MaoC-like domain-containing protein (SCO4637), Streptomyces coelicolor

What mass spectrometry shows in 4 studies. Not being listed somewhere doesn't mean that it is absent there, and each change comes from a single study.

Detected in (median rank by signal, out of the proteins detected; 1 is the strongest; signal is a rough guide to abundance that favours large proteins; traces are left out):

• cultured cells [#540 of 1900 (4 studies, 330 to 1000)]

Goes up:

• M1152 vs M145 at 33 h after inoculation [mycelium of Streptomyces coelicolor M1152 from batch fermentations vs mycelium of Streptomyces coelicolor M145 from batch fermentations]: 1.6x (n=3)

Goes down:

• strain 2H1I vs wild type [Streptomyces coelicolor colonies grown on SFM agar]: 1.6x (n=3)
• strain 9H1B vs wild type [Streptomyces coelicolor colonies grown on SFM agar]: 1.6x (n=3)